== Rattus norvegicus Mitochondrial import inner membrane translocase subunit Tim21 (Timm21) ==

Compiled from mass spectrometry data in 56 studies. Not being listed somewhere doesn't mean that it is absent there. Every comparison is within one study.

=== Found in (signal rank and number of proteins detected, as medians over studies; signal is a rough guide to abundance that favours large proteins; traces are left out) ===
kidney tubules [no. 630 of 5900 (1 study)]
left ventricle [no. 700 of 5400 (1 study)]
right ventricle [no. 620 of 3200 (2 studies, 460 to 770)]
glomerulus [no. 1100 of 6200 (1 study)]
heart left ventricle [no. 810 of 3300 (4 studies, 570 to 1400)]
left atrium [no. 1300 of 5600 (1 study)]
heart [no. 780 of 2100 (13 studies, middle half 610 to 990)]
right atrium [no. 1300 of 5700 (1 study)]
kidney [no. 1300 of 5100 (5 studies, 1200 to 3200)]
heart ventricle [no. 830 of 2100 (1 study)]
skeletal muscle [no. 830 of 1700 (1 study)]
liver [no. 1400 of 3700 (5 studies, 760 to 2600)]
cardiomyocytes [no. 1600 of 4700 (2 studies, 1500 to 1800)]
muscle [no. 910 of 1400 (1 study)]
INS-1 cells [no. 1700 of 5000 (1 study)]
spinal cord [no. 1900 of 6200 (3 studies, 1500 to 4300)]
INS-1 832/13 cells [no. 1500 of 3200 (1 study)]
INS-1E cells [no. 2700 of 10000 (1 study)]
atrial cardiomyocytes [no. 1800 of 4400 (1 study)]
frontal cortex [no. 2300 of 5800 (2 studies, 500 to 4000)]
nucleus accumbens [no. 2500 of 5900 (2 studies, 2200 to 2800)]
brain [no. 2700 of 5500 (2 studies, 1800 to 3500)]
primitive heart tube [no. 3100 of 7100 (1 study)]
hippocampus [no. 3500 of 8000 (3 studies, 3300 to 4200)]
cultured neuronal cells [no. 3100 of 6300 (1 study)]
submandibular gland [no. 2800 of 4700 (1 study)]
R28 cells [no. 2600 of 4200 (1 study)]
medial amygdala [no. 3100 of 4500 (1 study)]
heart primordium [no. 4000 of 7200 (1 study)]
neurointermediate lobe of pituitary [no. 4200 of 7400 (2 studies, 3700 to 4700)]
bone marrow mesenchymal stromal cells [no. 4700 of 7300 (1 study)]

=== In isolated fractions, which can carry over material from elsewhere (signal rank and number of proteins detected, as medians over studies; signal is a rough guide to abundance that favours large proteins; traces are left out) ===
right ventricle, mitochondria [no. 370 of 2500 (1 study)]
INS-1E cells, membranes [no. 1400 of 9300 (1 study)]
INS-1E cells, nucleus [no. 1800 of 9300 (1 study)]

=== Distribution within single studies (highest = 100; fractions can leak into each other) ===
left ventricle 100, right ventricle 85, left atrium 37, right atrium 35
heart 100, skeletal muscle 46, kidney 32, brain 14, down to lung 9
fractions of INS-1E cells: membranes 100, nucleus 92, whole 40

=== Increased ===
angiotumoroids of primary rat breast tumor cells co-cultured with adipose-derived microvascular fragments in low-attachment culture vs spheroids of rat adipose-derived microvascular fragments grown in low-attachment culture; angiotumoroid (tumor cells plus microvascular fragments) vs microvascular fragment spheroid: 1.6-fold (n=4)

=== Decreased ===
neonatal rat ventricular myocytes in culture; Tbx18 transduction vs GFP transduction: 1.3-fold (n=5)

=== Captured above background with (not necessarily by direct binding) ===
RFP-Trap pull-downs from neonatal rat ventricular myocytes; PDE2A2-mCherry pull-down vs mCherry alone: 2.3-fold (n=3)

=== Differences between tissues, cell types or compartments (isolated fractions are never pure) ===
Rattus norvegicus INS-1E cells; membrane fraction vs total lysate: 1.9-fold higher (n=3)
Rattus norvegicus INS-1E cells; nucleus vs total lysate: 1.9-fold higher (n=3)
Rattus norvegicus; kidney vs lung: 3.6-fold higher (n=8, technical repeats)
Rattus norvegicus; tubules vs glomeruli, after ex vivo perifusion: 2.5-fold higher (n=3)
heart tissue of rats; left atrium vs left ventricle: 2.6-fold lower (n=3)
Rattus norvegicus; skeletal muscle vs liver, both fresh frozen: 5-fold higher (n=4)
heart tissue of rats; right atrium vs right ventricle: 2.4-fold lower (n=3)